**Caenorhabditis elegans F54A3.5 (MICOS complex subunit Mic10)**

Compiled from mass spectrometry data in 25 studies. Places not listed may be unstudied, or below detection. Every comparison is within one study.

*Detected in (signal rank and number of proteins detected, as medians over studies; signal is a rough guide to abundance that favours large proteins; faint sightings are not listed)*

- L4 larva [no. 530 of 3800 (2 studies, 320 to 740)]
- whole body [no. 830 of 5200 (6 studies, 760 to 1600)]
- dauer larva [no. 800 of 3100 (1 study)]
- germline [no. 420 of 720 (1 study)]
- larva [no. 950 of 3300 (1 study)]
- gravid adult [no. 1100 of 3400 (1 study)]
- adult worm [no. 870 of 2100 (1 study)]
- whole organism [no. 1200 of 4100 (6 studies, 540 to 2500)]
- whole animal [no. 1600 of 5000 (3 studies, 1300 to 2100)]
- intestine [no. 1100 of 2100 (1 study)]
- young adult [no. 1700 of 5200 (2 studies, 1600 to 1800)]
- gonad [no. 1400 of 2500 (1 study)]

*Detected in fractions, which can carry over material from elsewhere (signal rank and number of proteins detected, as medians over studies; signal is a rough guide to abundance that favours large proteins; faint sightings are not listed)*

- L4 larva, mitochondria [no. 380 of 5900 (1 study)]
- whole animal, polysomes [no. 270 of 2900 (1 study)]

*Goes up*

- whole adult C. elegans worms; daf-2(e1370) vs wild type, both at day 15 of adulthood: 1.8x (n=4)

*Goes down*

- insoluble protein aggregates from Caenorhabditis elegans; day 6 vs day 0, wild type: 2.3x (n=3)
- insoluble fraction of lysate from non-synchronized hsp-17 deletion Caenorhabditis elegans heated at 37 °C; added Sip1 vs no added chaperone: 1.8x (n=4)

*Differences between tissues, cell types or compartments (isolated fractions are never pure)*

- Caenorhabditis elegans; gonad vs intestine, single-worm tissue: 1.8x lower (n=6)
- Caenorhabditis elegans; gonad vs intestine, tissue pooled from five worms: 2.4x lower (n=4)
- Caenorhabditis elegans; gonad vs intestine: 2.1x lower (n=3)